Title: Mouse lung proteome 7 days after infection with NS1-mutant H5N1 influenza versus mock

Adult C57BL/6J mice were infected intranasally with a mutant of the highly pathogenic H5N1 influenza strain A/Vietnam/1203/2004 that carries an altered NS1 gene. Lungs from these mice were compared with lungs from time-matched mock-inoculated mice seven days later. NS1 is the influenza protein that blocks host interferon induction and signalling, so altering it can change the host's antiviral response. Proteins were measured by label-free LC-MS/MS spectral counting.

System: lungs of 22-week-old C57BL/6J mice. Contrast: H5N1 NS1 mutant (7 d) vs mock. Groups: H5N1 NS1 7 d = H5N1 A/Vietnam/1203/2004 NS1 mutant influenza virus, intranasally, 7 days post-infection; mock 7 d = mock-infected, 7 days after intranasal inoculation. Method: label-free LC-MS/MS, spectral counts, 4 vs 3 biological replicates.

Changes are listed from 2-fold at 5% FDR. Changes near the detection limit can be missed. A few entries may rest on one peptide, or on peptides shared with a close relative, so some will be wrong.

Of 3923 proteins tested, 26 were higher and 2 lower in “H5N1 NS1 7 d” than in “mock 7 d”.

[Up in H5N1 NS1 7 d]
Guanylate-binding protein 2 (Gbp2): 21×, 4/4 agree; Inter-alpha-trypsin inhibitor heavy chain H3 (Itih3): 13×, 4/4 agree; Interferon-induced protein with tetratricopeptide repeats 2 (Ifit2): 12×, 4/4 agree; Complement C4-B (C4b): 10×, 4/4 agree; Inter-alpha-trypsin inhibitor heavy chain H1 (Itih1): 8.1×, 4/4 agree; Fibronectin (Fn1): 7.9×, 4/4 agree; Histidine-rich glycoprotein (Hrg): 7.5×, 4/4 agree; Tryptophan--tRNA ligase, cytoplasmic (Wars1): 6.4×, 4/4 agree; Haptoglobin (Hp): 5.6×, 4/4 agree; Inter alpha-trypsin inhibitor, heavy chain 4 (Itih4): 5.4×, 4/4 agree; Plasma protease C1 inhibitor (Serping1): 5.2×, 4/4 agree; Ceruloplasmin (Cp): 4.9×, 4/4 agree; Serine protease inhibitor A3M (Serpina3m): 4.5×, 4/4 agree; Hemopexin (Hpx): 4.1×, 4/4 agree; Complement factor B (Cfb): 3.8×, 4/4 agree; Complement C3 (C3): 2.7×, 4/4 agree; Murinoglobulin-1 (Mug1): 2.6×, 4/4 agree.

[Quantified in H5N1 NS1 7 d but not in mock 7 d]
Antiviral innate immune response effector IFIT1 (Ifit1): 4/4 replicates; E3 ubiquitin-protein ligase RNF213 (Rnf213): 4/4 replicates; Signal transducer and activator of transcription 1 (Stat1): 4/4 replicates; Interferon-induced protein with tetratricopeptide repeats 3 (Ifit3): 4/4 replicates; Ubiquitin-like protein ISG15 (Isg15): 4/4 replicates; UMP-CMP kinase 2, mitochondrial (Cmpk2): 4/4 replicates; Galectin-3-binding protein (Lgals3bp): 4/4 replicates; Serum amyloid P-component (Apcs): 4/4 replicates; Guanylate-binding protein 5 (Gbp5): 4/4 replicates.

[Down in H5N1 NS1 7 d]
Carbonyl reductase [NADPH] 2 (Cbr2): 3.6×, 4/4 agree; Dihydropyrimidinase-related protein 2 (Dpysl2): 2.8×, 4/4 agree.

Interferon-stimulated proteins rise strongly, including the guanylate-binding proteins GBP2 and GBP5, the IFIT family, STAT1 and ISG15, and several are detected only in infected lungs. Plasma and acute-phase proteins also increase, among them inter-alpha-trypsin inhibitor chains, haptoglobin, hemopexin, complement C3 and C4 and serum amyloid P. These proteins are made mainly in the liver and most likely reach the lung through inflammatory leakage of plasma. The fall in carbonyl reductase 2, which is abundant in airway club cells, fits injury to the airway epithelium.